TGGT1_232540, FAD binding domain-containing protein in Toxoplasma gondii

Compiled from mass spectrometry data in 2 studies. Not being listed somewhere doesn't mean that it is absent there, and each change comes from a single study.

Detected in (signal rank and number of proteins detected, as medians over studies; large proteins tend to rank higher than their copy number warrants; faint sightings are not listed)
- tachyzoites  rank 2400 of 5300 (1 study)

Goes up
- 1% oxygen vs 21% oxygen, in parasites with wild-type TgPRO, in Toxoplasma gondii tachyzoites (RH dKU80 background) complemented with TgPRO, grown in human fibroblasts and isolated: 1.4× (n=3)
- 1% oxygen vs 21% oxygen, in parasites with RNA-binding-deficient TgPRO mutant, in Toxoplasma gondii tachyzoites (RH dKU80 background) complemented with TgPRO, grown in human fibroblasts and isolated: 1.3× (n=3)